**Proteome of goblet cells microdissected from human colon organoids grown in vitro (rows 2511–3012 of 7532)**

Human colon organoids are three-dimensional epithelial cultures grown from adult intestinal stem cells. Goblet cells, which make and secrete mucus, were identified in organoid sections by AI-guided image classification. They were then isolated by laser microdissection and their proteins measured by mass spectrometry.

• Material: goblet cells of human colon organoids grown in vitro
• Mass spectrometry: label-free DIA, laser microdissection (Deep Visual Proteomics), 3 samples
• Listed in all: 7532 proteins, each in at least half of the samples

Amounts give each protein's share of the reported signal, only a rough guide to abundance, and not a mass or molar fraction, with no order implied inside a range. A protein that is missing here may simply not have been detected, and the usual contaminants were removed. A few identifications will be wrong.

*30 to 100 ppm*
• AARS2 – Alanine--tRNA ligase, mitochondrial
• AARSD1 – Alanyl-tRNA editing protein Aarsd1
• ABCC1 – Multidrug resistance-associated protein 1
• ABCC3 – ATP-binding cassette sub-family C member 3
• ABCF2 – ATP-binding cassette sub-family F member 2
• ACBD5 – Acyl-CoA-binding domain-containing protein 5
• ACOT8 – Acyl-coenzyme A thioesterase 8
• ADGRE5 – Adhesion G protein-coupled receptor E5
• ADI1 – Acireductone dioxygenase
• ADNP – Activity-dependent neuroprotector homeobox protein
• AFG2A – ATPase family gene 2 protein homolog A
• AGPAT2 – 1-acyl-sn-glycerol-3-phosphate acyltransferase beta
• AIDA – Axin interactor, dorsalization-associated protein
• AIFM2 – Ferroptosis suppressor protein 1
• AKAP8 – A-kinase anchor protein 8
• AKAP9 – A-kinase anchor protein 9
• ALKBH5 – RNA demethylase ALKBH5
• ALKBH7 – Alpha-ketoglutarate-dependent dioxygenase alkB homolog 7, mitochondrial
• AMACR – Alpha-methylacyl-CoA racemase
• ANK3 – Ankyrin-3
• ANKHD1 – Ankyrin repeat and KH domain-containing protein 1
• ANXA6 – Annexin A6
• AP1M1 – AP-1 complex subunit mu-1
• AP3M1 – AP-3 complex subunit mu-1
• APOBR – Apolipoprotein B receptor
• APOO – MICOS complex subunit MIC26
• APPL2 – DCC-interacting protein 13-beta
• ARFGAP1 – ADP-ribosylation factor GTPase-activating protein 1
• ARHGAP17 – Rho GTPase-activating protein 17
• ARHGAP29 – Rho GTPase-activating protein 29
• ARID1A – AT-rich interactive domain-containing protein 1A
• ARL6IP4 – ADP-ribosylation factor-like protein 6-interacting protein 4
• ARMC10 – Armadillo repeat-containing protein 10
• ASB15 – Ankyrin repeat and SOCS box protein 15
• ASH2L – Set1/Ash2 histone methyltransferase complex subunit ASH2
• ATL2 – Atlastin-2
• ATP2A3 – Sarcoplasmic/endoplasmic reticulum calcium ATPase 3
• ATP2B1 – Plasma membrane calcium-transporting ATPase 1
• ATP6V1C1 – V-type proton ATPase subunit C 1
• ATP6V1F – V-type proton ATPase subunit F
• ATRIP – ATR-interacting protein
• AVL9 – Late secretory pathway protein AVL9 homolog
• BACC1 – BPTF-associated chromatin complex component 1
• BCKDK – Branched-chain alpha-ketoacid dehydrogenase kinase
• BIRC6 – Dual E2 ubiquitin-conjugating enzyme/E3 ubiquitin-protein ligase BIRC6
• BLOC1S2 – Biogenesis of lysosome-related organelles complex 1 subunit 2
• BNIP3 – BCL2/adenovirus E1B 19 kDa protein-interacting protein 3
• BNIP3L – BCL2/adenovirus E1B 19 kDa protein-interacting protein 3-like
• BOP1 – Ribosome biogenesis protein BOP1
• BPHL – Serine hydrolase BPHL
• BSDC1 – BSD domain-containing protein 1
• BSPRY – B box and SPRY domain-containing protein
• BUD23 – 18S rRNA (guanine-N(7))-methyltransferase
• BYSL – Bystin
• C11orf98 – Uncharacterized protein C11orf98
• C8orf33 – UPF0488 protein C8orf33
• CA2 – Carbonic anhydrase 2
• CAMK2G – Calcium/calmodulin-dependent protein kinase type II subunit gamma
• CAMSAP3 – Calmodulin-regulated spectrin-associated protein 3
• CARD19 – Caspase recruitment domain-containing protein 19
• CBFB – Core-binding factor subunit beta
• CBR4 – 3-oxoacyl-[acyl-carrier-protein] reductase
• CCDC25 – Coiled-coil domain-containing protein 25
• CCNK – Cyclin-K
• CD99 – CD99 antigen
• CELF2 – CUGBP Elav-like family member 2
• CEMIP – Cell migration-inducing and hyaluronan-binding protein
• CENPE – Centromere-associated protein E
• CERS2 – Ceramide synthase 2
• CFDP1 – Craniofacial development protein 1
• CHMP1A – Charged multivesicular body protein 1a
• CHMP5 – Charged multivesicular body protein 5
• CHMP6 – Charged multivesicular body protein 6
• CHRAC1 – Chromatin accessibility complex protein 1
• CLDN2 – Claudin-2
• CLDN4 – Claudin-4
• CLIC6 – Chloride intracellular channel protein 6
• CLMN – Calmin
• CLPB – Mitochondrial disaggregase
• CLTCL1 – Clathrin heavy chain 2
• CLU – Clusterin
• CNOT2 – CCR4-NOT transcription complex subunit 2
• CNOT9 – CCR4-NOT transcription complex subunit 9
• COA4 – Cytochrome c oxidase assembly factor 4 homolog, mitochondrial
• COA6 – Cytochrome c oxidase assembly factor 6 homolog
• COG1 – Conserved oligomeric Golgi complex subunit 1
• COG2 – Conserved oligomeric Golgi complex subunit 2
• COG3 – Conserved oligomeric Golgi complex subunit 3
• COG5 – Conserved oligomeric Golgi complex subunit 5
• COG7 – Conserved oligomeric Golgi complex subunit 7
• COL18A1 – Collagen alpha-1(XVIII) chain
• COL1A1 – Collagen alpha-1(I) chain
• COPG2 – Coatomer subunit gamma-2
• COPS8 – COP9 signalosome complex subunit 8
• CORO1A – Coronin-1A
• CORO2A – Coronin-2A
• COX15 – Heme A synthase COX15
• CPPED1 – Serine/threonine-protein phosphatase CPPED1
• CPSF2 – Cleavage and polyadenylation specificity factor subunit 2
• CRIP1 – Cysteine-rich protein 1
• CRK – Adapter molecule crk
• CSNK1D – Casein kinase I isoform delta
• CSNK2A2 – Casein kinase II subunit alpha'
• CTTNBP2NL – CTTNBP2 N-terminal-like protein
• CUL3 – Cullin-3
• CUL4A – Cullin-4A
• CUL5 – Cullin-5
• CYB5R1 – NADH-cytochrome b5 reductase 1
• CYBA – Cytochrome b-245 light chain
• DAG1 – Dystroglycan 1
• DAP – Death-associated protein 1
• DARS2 – Aspartate--tRNA ligase, mitochondrial
• DBR1 – Lariat debranching enzyme
• DCDC2 – Doublecortin domain-containing protein 2
• DCP1A – mRNA-decapping enzyme 1A
• DCTD – Deoxycytidylate deaminase
• DCTN4 – Dynactin subunit 4
• DDB2 – DNA damage-binding protein 2
• DDX39A – ATP-dependent RNA helicase DDX39A
• DDX50 – ATP-dependent RNA helicase DDX50
• DERA – Deoxyribose-phosphate aldolase
• DFFA – DNA fragmentation factor subunit alpha
• DHX30 – ATP-dependent RNA helicase DHX30
• DHX36 – ATP-dependent DNA/RNA helicase DHX36
• DIAPH2 – Protein diaphanous homolog 2
• DLG3 – Disks large homolog 3
• DNAJC19 – Mitochondrial import inner membrane translocase subunit TIM14
• DNAJC2 – DnaJ homolog subfamily C member 2
• DNMT1 – DNA (cytosine-5)-methyltransferase 1
• DPF2 – Zinc finger protein ubi-d4
• DSG3 – Desmoglein-3
• DTX4 – E3 ubiquitin-protein ligase DTX4
• DYNLT1 – Dynein light chain Tctex-type 1
• ECM1 – Extracellular matrix protein 1
• EEFSEC – Selenocysteine-specific elongation factor
• EFNB1 – Ephrin-B1
• EIF3M – Eukaryotic translation initiation factor 3 subunit M
• ELP1 – Elongator complex protein 1
• EMC2 – ER membrane protein complex subunit 2
• EMG1 – Ribosomal RNA small subunit methyltransferase NEP1
• EPB41 – Protein 4.1
• ERAP1 – Endoplasmic reticulum aminopeptidase 1
• ERBIN – Erbin
• ERCC6L2 – DNA excision repair protein ERCC-6-like 2
• ESRP2 – Epithelial splicing regulatory protein 2
• EXOC1 – Exocyst complex component 1
• EXOC3 – Exocyst complex component 3
• EXOC7 – Exocyst complex component 7
• EXOSC10 – Exosome complex component 10
• EXOSC2 – Exosome complex component RRP4
• EXOSC3 – Exosome complex component RRP40
• EXOSC4 – Exosome complex component RRP41
• EXOSC6 – Exosome complex component MTR3
• EXOSC7 – Exosome complex component RRP42
• EXOSC8 – Exosome complex component RRP43
• EXT2 – Exostosin-2
• FAAH – Fatty-acid amide hydrolase 1
• FADS1 – Acyl-CoA (8-3)-desaturase
• FAHD2A – Oxaloacetate tautomerase FAHD2A, mitochondrial
• FAM114A1 – Protein NOXP20
• FAM50A – Protein FAM50A
• FBXL8 – F-box/LRR-repeat protein 8
• FIP1L1 – Pre-mRNA 3'-end-processing factor FIP1
• FKBP11 – Peptidyl-prolyl cis-trans isomerase FKBP11
• FMR1 – Fragile X messenger ribonucleoprotein 1
• FN1 – Fibronectin
• FOXK1 – Forkhead box protein K1
• FRYL – Protein furry homolog-like
• GALM – Galactose mutarotase
• GALNT4 – Polypeptide N-acetylgalactosaminyltransferase 4
• GALNT5 – Polypeptide N-acetylgalactosaminyltransferase 5
• GALT – Galactose-1-phosphate uridylyltransferase
• GAN – Gigaxonin
• GAPVD1 – GTPase-activating protein and VPS9 domain-containing protein 1
• GATB – Glutamyl-tRNA(Gln) amidotransferase subunit B, mitochondrial
• GCC1 – GRIP and coiled-coil domain-containing protein 1
• GCC2 – GRIP and coiled-coil domain-containing protein 2
• GCLM – Glutamate--cysteine ligase regulatory subunit
• GGCT – Gamma-glutamylcyclotransferase
• GIPC2 – PDZ domain-containing protein GIPC2
• GLCE – D-glucuronyl C5-epimerase
• GLYR1 – Cytokine-like nuclear factor N-PAC
• GMPR2 – GMP reductase 2
• GOLGA3 – Golgin subfamily A member 3
• GOLGA5 – Golgin subfamily A member 5
• GOLPH3L – Golgi phosphoprotein 3-like
• GPAA1 – GPI-anchor transamidase component GPAA1
• GSDMB – Gasdermin-B
• GSK3B – Glycogen synthase kinase-3 beta
• GSTZ1 – Maleylacetoacetate isomerase
• GTF2B – Transcription initiation factor IIB
• GTPBP1 – GTP-binding protein 1
• GTPBP6 – Putative GTP-binding protein 6
• HARS2 – Histidine--tRNA ligase, mitochondrial
• HAT1 – Histone acetyltransferase type B catalytic subunit
• HDGFL2 – Hepatoma-derived growth factor-related protein 2
• HECW2 – E3 ubiquitin-protein ligase HECW2
• HERC4 – Probable E3 ubiquitin-protein ligase HERC4
• HIP1R – Huntingtin-interacting protein 1-related protein
• HMBS – Porphobilinogen deaminase
• HMGN5 – High mobility group nucleosome-binding domain-containing protein 5
• HPDL – 4-hydroxyphenylpyruvate dioxygenase-like protein
• HSD11B2 – 11-beta-hydroxysteroid dehydrogenase type 2
• HSPBP1 – Hsp70-binding protein 1
• HTATSF1 – 17S U2 SnRNP complex component HTATSF1
• IFI35 – Interferon-induced 35 kDa protein
• IMPDH1 – Inosine-5'-monophosphate dehydrogenase 1
• IQGAP2 – Ras GTPase-activating-like protein IQGAP2
• IRAK4 – Interleukin-1 receptor-associated kinase 4
• ITGAV – Integrin alpha-V
• ITPA – Inosine triphosphate pyrophosphatase
• KDM5C – Lysine-specific demethylase 5C
• KIAA0319L – Dyslexia-associated protein KIAA0319-like protein
• KPNA1 – Importin subunit alpha-5
• KPNA2 – Importin subunit alpha-1
• KPNA6 – Importin subunit alpha-7
• KRR1 – KRR1 small subunit processome component homolog
• L2HGDH – L-2-hydroxyglutarate dehydrogenase, mitochondrial
• LAMTOR3 – Ragulator complex protein LAMTOR3
• LARP7 – La-related protein 7
• LARS2 – Leucine--tRNA ligase, mitochondrial
• LCLAT1 – Lysocardiolipin acyltransferase 1
• LENG9 – Leukocyte receptor cluster member 9
• LIMD1 – LIM domain-containing protein 1
• LNPEP – Leucyl-cystinyl aminopeptidase
• LRRFIP2 – Leucine-rich repeat flightless-interacting protein 2
• LSP1 – Lymphocyte-specific protein 1
• LUC7L – Putative RNA-binding protein Luc7-like 1
• LZTFL1 – Leucine zipper transcription factor-like protein 1
• MACF1 – Microtubule-actin cross-linking factor 1, isoforms 1/2/3/4/5
• MAGED2 – Melanoma-associated antigen D2
• MAP1S – Microtubule-associated protein 1S
• MCAT – Malonyl-CoA-acyl carrier protein transacylase, mitochondrial
• MECR – Enoyl-[acyl-carrier-protein] reductase, mitochondrial
• MEPCE – 7SK snRNA methylphosphate capping enzyme
• MICAL1 – [F-actin]-monooxygenase MICAL1
• MICAL3 – [F-actin]-monooxygenase MICAL3
• MIPEP – Mitochondrial intermediate peptidase
• MLH1 – DNA mismatch repair protein Mlh1
• MMS19 – MMS19 nucleotide excision repair protein homolog
• MOB4 – MOB-like protein phocein
• MPRIP – Myosin phosphatase Rho-interacting protein
• MREG – Melanoregulin
• MRI1 – Methylthioribose-1-phosphate isomerase
• MRM3 – rRNA methyltransferase 3, mitochondrial
• MRPL10 – Large ribosomal subunit protein uL10m
• MRPL23 – Large ribosomal subunit protein uL23m
• MRPL28 – Large ribosomal subunit protein bL28m
• MRPL44 – Large ribosomal subunit protein mL44
• MRPL54 – Large ribosomal subunit protein mL54
• MRPS15 – Small ribosomal subunit protein uS15m
• MRPS30 – Large ribosomal subunit protein mL65
• MRPS9 – Small ribosomal subunit protein uS9m
• MT-ATP6 – ATP synthase F(0) complex subunit a
• MT-CO1 – Cytochrome c oxidase subunit 1
• MT-ND1 – NADH-ubiquinone oxidoreductase chain 1
• MYADM – Myeloid-associated differentiation marker
• NAA25 – N-alpha-acetyltransferase 25, NatB auxiliary subunit
• NAE1 – NEDD8-activating enzyme E1 regulatory subunit
• NAPRT – Nicotinate phosphoribosyltransferase
• NAXD – ATP-dependent (S)-NAD(P)H-hydrate dehydratase
• NBEAL2 – Neurobeachin-like protein 2
• NCEH1 – Neutral cholesterol ester hydrolase 1
• NCK2 – Cytoplasmic protein NCK2
• NCOA5 – Nuclear receptor coactivator 5
• NCOR1 – Nuclear receptor corepressor 1
• NDUFAF4 – NADH dehydrogenase [ubiquinone] 1 alpha subcomplex assembly factor 4
• NDUFB6 – NADH dehydrogenase [ubiquinone] 1 beta subcomplex subunit 6
• NDUFB7 – NADH dehydrogenase [ubiquinone] 1 beta subcomplex subunit 7
• NDUFS5 – NADH dehydrogenase [ubiquinone] iron-sulfur protein 5
• NECTIN2 – Nectin-2
• NEK9 – Serine/threonine-protein kinase Nek9
• NEMF – Ribosome quality control complex subunit NEMF
• NFIC – Nuclear factor 1 C-type
• NFS1 – Cysteine desulfurase
• NME3 – Nucleoside diphosphate kinase 3
• NMI – N-myc-interactor
• NNMT – Nicotinamide N-methyltransferase
• NOL6 – Nucleolar protein 6
• NOL7 – U3 small nucleolar RNA-associated protein NOL7
• NT5C – 5'(3')-deoxyribonucleotidase, cytosolic type
• NT5DC3 – 5'-nucleotidase domain-containing protein 3
• NTPCR – Cancer-related nucleoside-triphosphatase
• NUDCD1 – NudC domain-containing protein 1
• NUDCD2 – NudC domain-containing protein 2
• NUDT19 – Acyl-coenzyme A diphosphatase NUDT19
• NUP210 – Nuclear pore membrane glycoprotein 210
• NUP37 – Nucleoporin Nup37
• NXF1 – Nuclear RNA export factor 1
• OCLN – Occludin
• OCRL – Inositol polyphosphate 5-phosphatase OCRL
• OGA – Protein O-GlcNAcase
• OPLAH – 5-oxoprolinase
• ORMDL3 – ORM1-like protein 3
• PABPC3 – Polyadenylate-binding protein 3
• PAPOLA – Poly(A) polymerase alpha
• PARD3 – Partitioning defective 3 homolog
• PARD6B – Partitioning defective 6 homolog beta
• PAWR – PRKC apoptosis WT1 regulator protein
• PAXX – Protein PAXX
• PBRM1 – Protein polybromo-1
• PDCL3 – Phosducin-like protein 3
• PDGFRA – Platelet-derived growth factor receptor alpha
• PDXP – Chronophin
• PEX14 – Peroxisomal membrane protein PEX14
• PFDN4 – Prefoldin subunit 4
• PHF6 – PHD finger protein 6
• PHYH – Phytanoyl-CoA dioxygenase, peroxisomal
• PIH1D1 – PIH1 domain-containing protein 1
• PIK3C3 – Phosphatidylinositol 3-kinase catalytic subunit type 3
• PIKFYVE – 1-phosphatidylinositol 3-phosphate 5-kinase
• PIN4 – Peptidyl-prolyl cis-trans isomerase NIMA-interacting 4
• PIP4K2C – Phosphatidylinositol 5-phosphate 4-kinase type-2 gamma
• PIR – Pirin
• PITPNA – Phosphatidylinositol transfer protein alpha isoform
• PKN2 – Serine/threonine-protein kinase N2
• PLRG1 – Pleiotropic regulator 1
• PM20D2 – Xaa-Arg dipeptidase
• PML – Protein PML
• PMVK – Phosphomevalonate kinase
• PNKP – Bifunctional polynucleotide phosphatase/kinase
• PNPO – Pyridoxine-5'-phosphate oxidase
• POLD2 – DNA polymerase delta subunit 2
• POLDIP3 – Polymerase delta-interacting protein 3
• POLR2C – DNA-directed RNA polymerase II subunit RPB3
• POLR2D – DNA-directed RNA polymerase II subunit RPB4
• PPHLN1 – Periphilin-1
• PPIL4 – Peptidyl-prolyl cis-trans isomerase-like 4
• PPM1A – Protein phosphatase 1A
• PPP1R10 – Serine/threonine-protein phosphatase 1 regulatory subunit 10
• PPP1R2 – Protein phosphatase inhibitor 2
• PPP1R8 – Nuclear inhibitor of protein phosphatase 1
• PPP2R5A – Serine/threonine-protein phosphatase 2A 56 kDa regulatory subunit alpha isoform
• PPP5C – Serine/threonine-protein phosphatase 5
• PPP6C – Serine/threonine-protein phosphatase 6 catalytic subunit
• PRPF38B – Pre-mRNA-splicing factor 38B
• PRPS1 – Ribose-phosphate pyrophosphokinase 1
• PRRC2A – Protein PRRC2A
• PRTFDC1 – Phosphoribosyltransferase domain-containing protein 1
• PSAP – Prosaposin
• PSMB10 – Proteasome subunit beta type-10
• PSMD10 – 26S proteasome non-ATPase regulatory subunit 10
• PSME3IP1 – PSME3-interacting protein
• PTGES2 – Prostaglandin E synthase 2
• PTGR2 – Prostaglandin reductase 2
• PTK2 – Focal adhesion kinase 1
• PTPA – Serine/threonine-protein phosphatase 2A activator
• PTPN6 – Tyrosine-protein phosphatase non-receptor type 6
• PTRH2 – Peptidyl-tRNA hydrolase 2, mitochondrial
• PTTG1IP – Pituitary tumor-transforming gene 1 protein-interacting protein
• PUS1 – Pseudouridylate synthase 1 homolog
• PUS7 – Pseudouridylate synthase 7 homolog
• PWP2 – Periodic tryptophan protein 2 homolog
• PXN – Paxillin
• PYY – Peptide YY
• RAB13 – Ras-related protein Rab-13
• RAB3D – Ras-related protein Rab-3D
• RAB4A – Ras-related protein Rab-4A
• RABGEF1 – Rab5 GDP/GTP exchange factor
• RABGGTB – Geranylgeranyl transferase type-2 subunit beta
• RACGAP1 – Rac GTPase-activating protein 1
• RAP1GDS1 – Rap1 GTPase-GDP dissociation stimulator 1
• RAP2B – Ras-related protein Rap-2b
• RASAL1 – RasGAP-activating-like protein 1
• RBM12B – RNA-binding protein 12B
• RBM42 – RNA-binding protein 42
• RBP3 – Retinol-binding protein 3
• RELCH – RAB11-binding protein RELCH
• REXO2 – Oligoribonuclease, mitochondrial
• RFC4 – Replication factor C subunit 4
• RIPK3 – Receptor-interacting serine/threonine-protein kinase 3
• RMND5A – E3 ubiquitin-protein transferase RMND5A
• RNASEH2C – Ribonuclease H2 subunit C
• RNF20 – E3 ubiquitin-protein ligase BRE1A
• RNF213 – E3 ubiquitin-protein ligase RNF213
• RNF214 – RING finger protein 214
• RNMT – mRNA cap guanine-N(7) methyltransferase
• ROCK1 – Rho-associated protein kinase 1
• RPA3 – Replication protein A 14 kDa subunit
• RPAP3 – RNA polymerase II-associated protein 3
• RPL37A – Large ribosomal subunit protein eL43
• RPL39/RPL39P5 – Large ribosomal subunit protein eL39
• RRAS – Ras-related protein R-Ras
• RRP1 – Ribosomal RNA processing protein 1 homolog A
• RRP1B – Ribosomal RNA processing protein 1 homolog B
• RUFY1 – RUN and FYVE domain-containing protein 1
• SAFB2 – Scaffold attachment factor B2
• SAMHD1 – Deoxynucleoside triphosphate triphosphohydrolase SAMHD1
• SCAF4 – SR-related and CTD-associated factor 4
• SCAMP3 – Secretory carrier-associated membrane protein 3
• SCLY – Selenocysteine lyase
• SCO2 – Protein SCO2 homolog, mitochondrial
• SCYL1 – N-terminal kinase-like protein
• SEC24B – Protein transport protein Sec24B
• SEC24D – Protein transport protein Sec24D
• SERPING1 – Plasma protease C1 inhibitor
• SETD2 – Histone-lysine N-methyltransferase SETD2
• SGSM3 – Small G protein signaling modulator 3
• SH3BGRL2 – SH3 domain-binding glutamic acid-rich-like protein 2
• SHC1 – SHC-transforming protein 1
• SIAE – Sialate O-acetylesterase
• SIN3A – Paired amphipathic helix protein Sin3a
• SKIC3 – Superkiller complex protein 3
• SLC15A1 – Solute carrier family 15 member 1
• SLC22A8 – Organic anion transporter 3
• SLC25A4 – ADP/ATP translocase 1
• SLC27A4 – Long-chain fatty acid transport protein 4
• SLC39A7 – Zinc transporter SLC39A7
• SLC44A1 – Choline transporter-like protein 1
• SLC67A1 – Solute carrier family 67 member A1
• SMCHD1 – Structural maintenance of chromosomes flexible hinge domain-containing protein 1
• SMPD4 – Sphingomyelin phosphodiesterase 4
• SNAP29 – Synaptosomal-associated protein 29
• SNW1 – SNW domain-containing protein 1
• SORBS2 – Sorbin and SH3 domain-containing protein 2
• SORT1 – Sortilin
• SOWAHC – Ankyrin repeat domain-containing protein SOWAHC
• SPTLC2 – Serine palmitoyltransferase 2
• SREK1 – Splicing regulatory glutamine/lysine-rich protein 1
• SRPK2 – SRSF protein kinase 2
• SSR3 – Translocon-associated protein subunit gamma
• SSX2IP – Afadin- and alpha-actinin-binding protein
• STAM – Signal transducing adapter molecule 1
• STAP2 – Signal-transducing adaptor protein 2
• STAT6 – Signal transducer and activator of transcription 6
• STRBP – Spermatid perinuclear RNA-binding protein
• SUPV3L1 – ATP-dependent RNA helicase SUPV3L1, mitochondrial
• SYNJ2BP – Synaptojanin-2-binding protein
• TACC2 – Transforming acidic coiled-coil-containing protein 2
• TACO1 – Translational activator of cytochrome c oxidase 1
• TADA2B – Transcriptional adapter 2-beta
• TAF15 – TATA-binding protein-associated factor 2N
• TBC1D2B – TBC1 domain family member 2B
• TBCE – Tubulin-specific chaperone E
• TBL2 – Transducin beta-like protein 2
• TDP2 – Tyrosyl-DNA phosphodiesterase 2
• TEX264 – Testis-expressed protein 264
• TFF3 – Trefoil factor 3
• THOP1 – Thimet oligopeptidase
• TMEM132A – Transmembrane protein 132A
• TMEM147 – BOS complex subunit TMEM147
• TMEM238 – Transmembrane protein 238
• TMEM256 – Transmembrane protein 256
• TMEM45B – Transmembrane protein 45B
• TMF1 – TATA element modulatory factor
• TNXB – Tenascin-X
• TOM1 – Target of Myb1 membrane trafficking protein
• TOMM6 – Mitochondrial import receptor subunit TOM6 homolog
• TPMT – Thiopurine S-methyltransferase
• TRIM11 – E3 ubiquitin-protein ligase TRIM11
• TRIM16 – Tripartite motif-containing protein 16
• TRIOBP – TRIO and F-actin-binding protein
• TRIP10 – Cdc42-interacting protein 4
• TSC22D4 – TSC22 domain family protein 4
• TSR1 – Pre-rRNA-processing protein TSR1 homolog
• TTC19 – Tetratricopeptide repeat protein 19, mitochondrial
• TUBB2B – Tubulin beta-2B chain
• TUBB3 – Tubulin beta-3 chain
• TUBGCP2 – Gamma-tubulin complex component 2
• UAP1 – UDP-N-acetylhexosamine pyrophosphorylase
• UBA5 – Ubiquitin-like modifier-activating enzyme 5
• UBAC2 – Ubiquitin-associated domain-containing protein 2
• UBXN4 – UBX domain-containing protein 4
• UGT1A10 – UDP-glucuronosyltransferase 1A10
• UGT2A3 – UDP-glucuronosyltransferase 2A3
• UQCC3 – Ubiquinol-cytochrome-c reductase complex assembly factor 3
• UQCR10 – Cytochrome b-c1 complex subunit 9
• USP24 – Ubiquitin carboxyl-terminal hydrolase 24
• USP8 – Ubiquitin carboxyl-terminal hydrolase 8
• UTP3 – Something about silencing protein 10
• UTP6 – U3 small nucleolar RNA-associated protein 6 homolog
• VAC14 – Protein VAC14 homolog
• VANGL1 – Vang-like protein 1
• VIM – Vimentin
• VIRMA – Protein virilizer homolog
• VPS13A – Intermembrane lipid transfer protein VPS13A
• VPS13C – Intermembrane lipid transfer protein VPS13C
• VPS28 – Vacuolar protein sorting-associated protein 28 homolog
• VTI1B – Vesicle transport through interaction with t-SNAREs homolog 1B
• WBP2 – WW domain-binding protein 2
• WDFY1 – WD repeat and FYVE domain-containing protein 1
• WDR11 – WD repeat-containing protein 11
• WDR36 – WD repeat-containing protein 36
• WDR45B – WD repeat domain phosphoinositide-interacting protein 3
• WDR82 – WD repeat-containing protein 82
• WIPF2 – WAS/WASL-interacting protein family member 2
• WNK2 – Serine/threonine-protein kinase WNK2
• XPOT – Exportin-T
• YBX3 – Y-box-binding protein 3
• YIPF3 – Protein YIPF3
• YTHDF2 – YTH domain-containing family protein 2
• YTHDF3 – YTH domain-containing family protein 3
• ZC3H14 – Zinc finger CCCH domain-containing protein 14
• ZCCHC8 – Zinc finger CCHC domain-containing protein 8
• ZFYVE19 – Abscission/NoCut checkpoint regulator
• ZMAT2 – Zinc finger matrin-type protein 2
• ZMPSTE24 – CAAX prenyl protease 1 homolog
• ZMYM2 – Zinc finger MYM-type protein 2
• ZNF598 – E3 ubiquitin-protein ligase ZNF598
• ZNF622 – Cytoplasmic 60S subunit biogenesis factor ZNF622
• ZNF638 – Zinc finger protein 638
• ZNF703 – Zinc finger protein 703